== Replicative DNA helicase (dnaB) in Myxococcus xanthus [Q1D285] ==

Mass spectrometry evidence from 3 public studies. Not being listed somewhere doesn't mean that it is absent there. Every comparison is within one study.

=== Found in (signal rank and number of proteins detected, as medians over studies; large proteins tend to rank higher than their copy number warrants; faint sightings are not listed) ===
  cultured cells  #2000 of 4300 (3 studies, 1100 to 2100)

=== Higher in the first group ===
  exponentially growing suspension cultures of Myxococcus xanthus DK1622 in CTT medium | ddiA deletion vs wild type | 1.6-fold (n=4)
  exponentially growing suspension cultures of Myxococcus xanthus DK1622 in CTT medium | ddiA deletion vs wild type, both treated with mitomycin C for 5 h | 1.7-fold (n=4)